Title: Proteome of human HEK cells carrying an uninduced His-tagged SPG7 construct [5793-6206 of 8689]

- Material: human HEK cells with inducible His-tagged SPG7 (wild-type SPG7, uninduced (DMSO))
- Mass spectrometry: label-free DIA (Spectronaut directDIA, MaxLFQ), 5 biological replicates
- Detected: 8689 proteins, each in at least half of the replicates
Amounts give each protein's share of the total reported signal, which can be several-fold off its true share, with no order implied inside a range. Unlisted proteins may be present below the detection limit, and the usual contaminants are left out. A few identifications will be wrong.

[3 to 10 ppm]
- ABCB11
- ABCB6
- ABCC5
- ACSS2
- ACSS3
- ADCK2
- ADCY6
- ADGRV1
- AFF1
- ALKBH2
- ALX4
- AMMECR1L
- AMPH
- AP3S2
- APBA3
- APPBP2
- ARHGEF26
- ARL13B
- ARL15
- ARMC10
- ARRB1
- ASH1L
- ATF3
- ATL3
- BACE2
- BACH1
- BCAP29
- BCKDHB
- BCL2L11
- BCL9
- BICC1
- BRCA1
- BRWD3
- BST2
- BTBD9
- BTD
- C11orf96
- C1GALT1C1
- C3orf38
- CALCOCO2
- CAMK1D
- CASP10
- CASZ1
- CCDC174
- CCDC82
- CCDC92
- CCND1
- CCNYL1
- CD99L2
- CDC25B
- CDH1
- CDIN1
- CDK17
- CDKN2C
- CDO1
- CDR2
- CELSR2
- CEP104
- CEP112
- CEP20
- CGNL1
- CHRNA5
- CIBAR1
- CKAP2L
- CLTCL1
- COQ3
- COQ8B
- CORO2A
- COX19
- CPAP
- CRACD
- CREM
- CSPP1
- CTSB
- CUEDC1
- CYB5R4
- DCDC2
- DCLRE1B
- DCPS
- DCUN1D1
- DEF8
- DENND10P1/DENND10
- DENND11
- DENND6A
- DEPDC7
- DHTKD1
- DIP2A
- DIS3L2
- DNAAF2
- DNAJB14
- DNAJB5
- DNMT3B
- DPF1
- DSTYK
- DYNC2I1
- DZIP1L
- E2F6
- E4F1
- EGFL7
- ELF1
- EMC3
- EME1
- EML2
- EPC2
- EPHA4
- ETNK1
- EXOSC3
- F13A1
- FAM118B
- FAM193B
- FAM32A
- FAM83B
- FANCA
- FANCB
- FASTKD3
- FBRSL1
- FBXL6
- FBXO11
- FBXO22
- FBXO31
- FBXW5
- FBXW9
- FER
- FGD1
- FHIP2B
- FIG4
- FKBPL
- FLCN
- FNDC3B
- FOXB1
- FOXJ2
- FOXO4
- FPGT
- FRMD6
- FUT11
- GALNT6
- GCH1
- GDAP2
- GDE1
- GFOD1
- GGNBP2
- GNA12
- GNPAT
- GPBP1
- GPC6
- GRAMD1C
- GREB1L
- GSTZ1
- GTF2H2
- GTF2H3
- GUCY1A2
- GUSB
- HAUS2
- HCFC2
- HEBP1
- HINT3
- HJURP
- HMGCR
- HOXC13
- HYCC2
- ICE1
- INPP4A
- IPPK
- IRF2BP2
- IRF5
- ISCU
- ITGA7
- ITPRIP
- JAKMIP2
- JPH1
- KAT2B
- KATNIP
- KBTBD7
- KIAA0513
- KIF18A
- KIRREL1
- KLHL13
- KLHL14
- KLHL18
- KLHL36
- KLHL8
- KMT2C
- LAMA4
- LEPR
- LIN28B
- LINGO1
- LMBR1L
- LRFN3
- LRP8
- LSM4
- LXN
- LYSMD2
- LYST
- MAB21L1
- MADD
- MAGEF1
- MAN2C1
- MANBA
- MARK4
- MBNL1
- MBTD1
- MCF2L
- MECR
- MEF2C
- METTL15
- MEX3A
- MFSD6
- MGAT2
- MGAT4B
- MIER3
- MMGT1
- MON1B
- MPND
- MRC2
- MRPS18A
- MRS2
- MSRB3
- MTMR4
- MUS81
- MYO5C
- MYSM1
- NADSYN1
- NAT1
- NBPF10
- NCKAP5L
- NCOA4
- NCS1
- NDEL1
- NDRG3
- NEK4
- NFKB2
- NFXL1
- NID2
- NME6
- NPHP4
- NPTX1
- NR2C1
- NTAN1
- NUS1
- ODC1
- OGG1
- OPHN1
- ORAI1
- OSTF1
- OTUD3
- P3H2
- PAM
- PARD6G
- PARP14
- PARS2
- PARVA
- PDCD7
- PDP2
- PEX2
- PHF12
- PINX1
- PIP4K2B
- PKN3
- PLCD3
- PLEKHF2
- PLEKHO2
- PLPBP
- PLXNA3
- PNKD
- POLR3D
- POTEI
- POU3F3
- PPCDC
- PPIP5K1
- PRAME
- PRDM15
- PRKAB2
- PRKCH
- PTPN6
- QSOX1
- RAB11FIP5
- RAB38
- RAD17
- RANBP17
- RASSF2
- RBM47
- RBPJ
- RC3H1
- RCOR2
- REEP1
- REXO1
- RFX7
- RHBDD1
- RIMBP3
- RIPOR1
- RMI2
- RNASEH1
- RNF169
- ROBO1
- ROGDI
- RP2
- RPL37A
- RSAD1
- RTKN2
- RTN3
- RXRB
- S100A9
- SAC3D1
- SBF2
- SCFD2
- SEC14L2
- SEMA3C
- SERAC1
- SH3PXD2A
- SIK2
- SIKE1
- SLC12A9
- SLC26A2
- SLC27A3
- SLC30A5
- SLC35F2
- SLC38A7
- SLC46A1
- SLC6A6
- SLC6A9
- SMAD4
- SMPD1
- SMTN
- SNAPC2
- SNRNP35
- SNX13
- SNX25
- SOX5
- SPATA20
- SPATS2
- SPHK2
- SPIN2B
- SQSTM1
- SREBF2
- ST3GAL2
- ST3GAL4
- STARD10
- SYNGR3
- TAF13
- TBC1D20
- TBC1D7
- TBCCD1
- TBCEL
- TBCK
- TBL1X
- TCAF2
- TCEANC2
- TCF3
- TCTN1
- TEC
- TENT2
- TGFBR1
- TGIF1
- THAP12
- TLN2
- TLR3
- TMED3
- TMEM102
- TMEM39B
- TMEM59
- TMLHE
- TNFRSF10D
- TNKS
- TNRC18
- TOGARAM1
- TOMM40L
- TPCN1
- TRAF3
- TRIM38
- TRIM44
- TRMT11
- TRMT13
- TRMT44
- TRNAU1AP
- TRPC4AP
- TSPYL4
- TSSC4
- TTC39A
- TTPAL
- TUBE1
- TUSC2
- TXNL4B
- TXNRD3
- UBE2R2
- UEVLD
- UQCC6
- UQCRH
- UTP23
- VAV3
- VPS13D
- VSNL1
- WDR24
- WIPF1
- WNK2
- WWOX
- YOD1
- ZBTB9
- ZCCHC24
- ZFAND6
- ZFPL1
- ZNF250
- ZNF446
- ZNF483
- ZNF516
- ZNF529
- ZNF616
- ZNF646
- ZNF747
- ZNF770
- ZNF773
- ZNF780B
- ZNF875
- ZSCAN26
- ZYX